**PE O-22:2_22:6**

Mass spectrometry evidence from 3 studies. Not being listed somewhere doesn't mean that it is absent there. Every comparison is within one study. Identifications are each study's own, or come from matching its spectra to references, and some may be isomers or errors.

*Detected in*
* adrenal gland (Mus musculus); 1 study

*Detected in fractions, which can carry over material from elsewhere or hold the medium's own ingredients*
* skeletal muscle, mitochondria (Mus musculus); 1 study

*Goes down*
* lauric acid-rich diet vs normal chow, both with vehicle [plasma of female mice with experimental autoimmune encephalomyelitis]: 3.4-fold (n=9)